Title: CNOT6L (CCR4-NOT transcription complex subunit 6-like) in Homo sapiens

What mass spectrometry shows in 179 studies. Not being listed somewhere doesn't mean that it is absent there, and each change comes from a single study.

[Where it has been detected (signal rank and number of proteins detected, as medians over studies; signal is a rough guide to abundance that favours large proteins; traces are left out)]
CD34+ bone marrow cells; #1400 of 4100 (1 study)
soleus muscle; #2500 of 5800 (1 study)
CD4+ T cells; #2900 of 7700 (2 studies, 2500 to 3400)
colon goblet cells; #2800 of 6800 (1 study)
HFFF2 cells (Homo sapiens with Human betaherpesvirus 5); #2900 of 6800 (1 study)
AML blasts; #2600 of 5800 (2 studies, 950 to 4300)
Ramos cells; #2900 of 6600 (3 studies, 2400 to 3500)
umbilical vein endothelial cells; #2900 of 5900 (3 studies, 630 to 4000)
colon organoids; #3300 of 7500 (1 study)
H441 cells; #3400 of 7700 (2 studies, 2200 to 4600)
lung tumor; #3200 of 6800 (2 studies, 1900 to 4500)
HL-60 cells; #2400 of 3800 (1 study)
TEX cells; #3200 of 6800 (1 study)
T cells; #2900 of 5100 (1 study)
renal proximal tubular epithelial cells (Homo sapiens with BK polyomavirus); #3500 of 7500 (1 study)
T-ALL cells; #3500 of 7500 (1 study)
urothelial cells; #3500 of 7500 (1 study)
medulloblastoma; #3700 of 8200 (1 study)
MIA PaCa-2 cells; #3400 of 7000 (1 study)
MM.1S cells; #3400 of 6900 (4 studies, 2000 to 3800)
medulloblastoma tumor; #3700 of 8300 (1 study)
urothelial cells (Homo sapiens with BK polyomavirus); #3600 of 7500 (1 study)
MV4-11 cells; #3500 of 7400 (3 studies, 3400 to 5300)
renal proximal tubular epithelial cells; #3600 of 7500 (1 study)
memory T cells; #3100 of 5500 (1 study)
A2780 cells; #3600 of 7300 (1 study)
HMy2.C1R cells; #3800 of 7700 (1 study)
iPSC-derived dopaminergic neurons; #4000 of 8800 (1 study)
Jurkat cells; #3700 of 7500 (7 studies, 2800 to 5700)
skin; #3100 of 5200 (1 study)
MOLM-13 cells; #3300 of 5800 (3 studies, 1600 to 4700)
naive T cells; #3200 of 5400 (1 study)
T-REx-293 cells; #4100 of 8900 (1 study)
liver; #3400 of 5900 (2 studies, 3100 to 3600)
MOLT-4 cells; #3500 of 6100 (1 study)
SW480 cells; #4000 of 8000 (2 studies, 3200 to 4700)
K562 cells; #3800 of 7200 (12 studies, middle half 3600 to 4500)
transplanted colon organoids; #3700 of 6700 (1 study)
iPSC-derived cardiomyocytes; #4100 of 8500 (2 studies, 3800 to 4500)
monocyte-derived macrophages; #3000 of 4300 (1 study)
peripheral blood leukemia cells; #3400 of 5500 (1 study)
HEK293T cells; #4000 of 7600 (8 studies, middle half 3400 to 4500)
melanoma cells; #3900 of 7400 (1 study)
glioma stem cells; #3800 of 7000 (1 study)
NCI-H2030 cells; #3600 of 6200 (1 study)
MDA-MB-231 cells; #3700 of 6400 (5 studies, 3400 to 6400)
THP-1 macrophages (Homo sapiens with Vaccinia virus); #3900 of 7200 (1 study)
RKO cells; #4000 of 7400 (1 study)
SW1463 cells; #4300 of 8600 (1 study)
SUM159PT cells; #3700 of 6400 (1 study)
articular chondrocytes; #4000 of 7200 (1 study)
CD4+CCR6+ T cells; #3300 of 5000 (1 study)
mobilized peripheral blood CD34+ cells; #4300 of 8300 (1 study)
BT-474 cells; #3500 of 5400 (2 studies, 3300 to 3600)
THP-1 cells; #3500 of 5400 (2 studies, 2600 to 4400)
peripheral blood mononuclear cells; #3700 of 5900 (3 studies, 2400 to 4000)
LP-1 cells; #4300 of 8100 (1 study)
GP2d cells; #4000 of 6700 (1 study)
Panc 10.05 cells; #3600 of 5500 (1 study)
THP-1 macrophages; #4100 of 7100 (1 study)
skin tumor; #3900 of 6500 (1 study)
aortic endothelial cells; #4500 of 8600 (1 study)
PSN1 cells; #4600 of 8900 (1 study)
placenta barrier model; #4100 of 7000 (1 study)
cervical squamous cell carcinoma cells; #3900 of 6300 (1 study)
OPM-2 cells; #4500 of 8100 (1 study)
LS1034 cells; #4400 of 7900 (1 study)
PC-3 cells; #4800 of 9000 (1 study)
HUVEC; #4600 of 8500 (1 study)
JJN-3 cells; #4600 of 8400 (1 study)
SK-N-BE(2) cells; #4400 of 7600 (1 study)
cancer cell lines; #4300 of 7300 (1 study)
HepG2 cells; #4500 of 8000 (6 studies, 3100 to 5400)
dermal microvascular endothelial cells; #4100 of 6500 (1 study)
D283 Med cells; #5000 of 9600 (1 study)
KM12C cells; #4200 of 6800 (1 study)
blood outgrowth endothelial cells; #4600 of 8300 (1 study)
fibroblasts; #4400 of 7600 (1 study)
iPSC-derived microglia; #4200 of 6700 (2 studies)
MCF-7 cells; #4600 of 7900 (2 studies, 4400 to 4800)
NCI-H929 cells; #4800 of 8500 (1 study)
hESC-derived organoids; #4400 of 7200 (1 study)
A549 cells; #4600 of 7900 (1 study)
liver endothelial cells; #4800 of 8400 (1 study)
KM12L4a cells; #3900 of 5600 (1 study)
MEG-01 cells; #4500 of 7300 (2 studies, 4000 to 5000)
HEK293 cells; #4700 of 7900 (12 studies, middle half 4100 to 5200)
AML cells; #4100 of 6000 (1 study)
cardiac endothelial cells; #4800 of 8400 (1 study)
lung endothelial cells; #4900 of 8500 (1 study)
Flp-In T-REx 293 cells; #4800 of 8300 (1 study)
NALM-6 cells; #4800 of 8100 (1 study)
brain endothelial cells; #4900 of 8500 (1 study)
leukemic stem/progenitor cells; #4700 of 7800 (1 study)
jejunal enterocytes; #4200 of 6200 (1 study)
NCI-H660 cells; #5200 of 9500 (1 study)
colorectal cancer organoids; #4200 of 6200 (1 study)
EBC-1 cells; #4500 of 7100 (1 study)
COR-L24 cells; #5000 of 8500 (1 study)
HFFF2 cells; #4400 of 6700 (1 study)
HCT116 cells; #4400 of 6700 (3 studies, 3100 to 5200)
GSC456 glioblastoma stem cells; #4500 of 7000 (1 study)
U2OS cells; #4900 of 8000 (3 studies, 4700 to 5500)
OCI-Ly1 cells; #4900 of 7900 (1 study)
organotypic epidermis; #4500 of 6700 (1 study)
BE(2)-C cells; #4800 of 7400 (1 study)
induced pluripotent stem cells; #4900 of 7900 (6 studies, 4400 to 5800)
jejunal mucosa; #4500 of 6400 (1 study)
endothelial colony forming cells; #5100 of 8300 (1 study)
head and neck squamous cell carcinoma tumor; #5400 of 9200 (1 study)
exocrine pancreas; #4600 of 6700 (1 study)
cultured cancer cells; #5100 of 8300 (1 study)
colorectal tumor; #5700 of 10000 (1 study)
prostate cancer organoids; #4800 of 7100 (1 study)
MDA-MB-468 cells; #6000 of 11000 (1 study)
kidney endothelial cells; #5400 of 8500 (1 study)
embryoid bodies; #5700 of 9500 (1 study)
SK-MEL-28 cells; #6100 of 11000 (1 study)
HT-29 cells; #5700 of 9400 (2 studies, 5600 to 5800)
LS180 cells; #6100 of 11000 (1 study)
MEL202 R625G-DEG cells; #5200 of 7900 (1 study)
HMC3 cells; #5400 of 8200 (1 study)
GAMG cells; #5100 of 7400 (1 study)
SW620 cells; #5300 of 7900 (1 study)
SNU-C5 cells; #5300 of 8000 (1 study)
SNU-C5 cells (Homo sapiens with Escherichia coli); #5800 of 9100 (1 study)
lung; #6000 of 9800 (2 studies, 5400 to 6500)
Merkel cell carcinoma xenograft tumor (Homo sapiens with Mus musculus); #6300 of 11000 (1 study)
prostate cancer cells; #6000 of 9600 (1 study)
TT cells; #5500 of 8100 (1 study)
HaCaT cells; #5700 of 8400 (1 study)
iPSC-derived macrophages; #6000 of 9100 (1 study)
embryonic stem cells; #6100 of 9000 (1 study)
lymphoma cell lines; #6300 of 9100 (1 study)
foreskin fibroblasts; #6200 of 9000 (1 study)
Huh7 cells; #7000 of 10000 (2 studies, 6700 to 7300)

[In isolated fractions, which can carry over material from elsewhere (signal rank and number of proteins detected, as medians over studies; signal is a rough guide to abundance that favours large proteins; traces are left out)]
SU-DHL-5 cells, chromatin; #55 of 3400 (1 study)

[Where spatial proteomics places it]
stress granule; HEK293 cells

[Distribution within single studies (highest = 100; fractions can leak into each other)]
Jurkat cells 100, SK-N-AS cells 54, CAL-33 cells 51, HEK293T cells 50

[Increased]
day 4 vs day 0 of neuronal differentiation [H9 human embryonic stem cells differentiating into induced neurons by NGN2 induction]: 1.5-fold (n=2)
day 6 vs day 0 of neuronal differentiation [H9 human embryonic stem cells differentiating into induced neurons by NGN2 induction]: 1.4-fold (n=2)
iPSC 201B7 vs parental dermal fibroblasts [human induced pluripotent stem cells 201B7 vs human dermal fibroblasts HDF1388 in culture]: 3.2-fold (n=3)
day 17 of differentiation vs day 0 [human induced pluripotent stem cells differentiated into keratinocytes in culture]: 1.6-fold (n=5)
long-term estrogen deprivation vs parental regular medium [human MCF7 breast cancer cells]: 1.7-fold (n=3)
radioresistant vs parental (radiosensitive) [human MDA-MB-231 triple-negative breast cancer cells]: 1.7-fold (n=3)
SW620 vs SW480 cells [human SW620 colorectal adenocarcinoma cells vs human SW480 colorectal adenocarcinoma cells]: 1.4-fold (n=3)

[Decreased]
EBV infection (4 days) vs uninfected [primary B cells isolated from human peripheral blood and cultured]: 1.5-fold (n=3)
EBV infection (7 days) vs uninfected [primary B cells isolated from human peripheral blood and cultured]: 1.7-fold (n=3)
EBV infection (14 days) vs uninfected [primary B cells isolated from human peripheral blood and cultured]: 2.2-fold (n=3)
cortical organoids (IDMA medium) vs undifferentiated iPSCs [10-week cortical organoids differentiated from human induced pluripotent stem cells vs human induced pluripotent stem cells (UCLiOO017-A-1 line)]: quantified only in iPSC (n=3)
chronic heat stress 39 °C for 4 days vs 37 °C, Hsp90α knockout [human HEK293T cells]: 1.6-fold (n=3)
NDUFB10 knockout vs wild type [human HEK293T cells]: 1.5-fold (n=3)
narciclasine (24 h) vs DMSO [human HMC3 microglial cells]: 1.7-fold (n=3)
replicative senescence vs proliferative [human IMR90 lung fibroblasts]: 1.7-fold (n=4)
LNCaP prostate cancer cells vs benign RWPE-1 cells, both in MEM [human LNCaP prostate cancer cells vs human RWPE-1 benign prostate epithelial cells]: 1.9-fold (n=3)
doxycycline-induced CDS2 knockout vs DMSO vehicle [human OMM2.5 uveal melanoma cells expressing Cas9 with a doxycycline-inducible CDS2 sgRNA]: 1.4-fold (n=3)
5 uM brequinar (24 h) vs DMSO [human PaTu-8988T pancreatic cancer cells]: 1.5-fold (n=3)
day 18 vs day 0 of neuronal induction, 2D culture [human ReNcell neural stem cells differentiated into neurons]: 1.3-fold (n=2)
differentiation for 10 days vs undifferentiated, wild type [human SH-SY5Y neuroblastoma cells]: 1.5-fold (n=3)

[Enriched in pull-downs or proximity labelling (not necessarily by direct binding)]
PARP10 pull-down vs control pull-down [His-PARP10 pull-downs from human HCT116 cell lysate]: 4.7-fold (n=4)
FLAG-STREP-Elongin-C/MYC-Elongin-B pull-down vs FLAG-STREP empty vector pull-down [anti-FLAG/STREP affinity purifications from human HEK293T cells]: quantified only in Elongin-C bait (n=3)
anti-AAK1 IP from wild-type vs AAK1 knockout cells [anti-AAK1 immunoprecipitates from human hTERT RPE1 cells]: 4.7-fold (n=4)

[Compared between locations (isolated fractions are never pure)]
nucleus vs cytosol, resting cells [Homo sapiens CD4+ T cells]: 2.4-fold lower (n=3)
membrane/organelle fraction vs cytosol, resting cells [Homo sapiens CD4+ T cells]: 1.6-fold lower (n=3)